**krt8.L (Keratin, type II cytoskeletal 8), Xenopus laevis [A0A1L8HIP9]**

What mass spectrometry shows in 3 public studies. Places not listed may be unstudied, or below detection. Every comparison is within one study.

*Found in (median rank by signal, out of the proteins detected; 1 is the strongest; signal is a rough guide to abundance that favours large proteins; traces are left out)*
- animal cap blastomeres	no. 480 of 740 (1 study)

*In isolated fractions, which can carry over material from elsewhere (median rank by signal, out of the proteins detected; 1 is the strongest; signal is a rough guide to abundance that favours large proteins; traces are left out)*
- egg extract, chromatin	no. 2 of 460 (1 study)
- egg extract, sucrose gradient fraction	no. 7 of 2000 (1 study)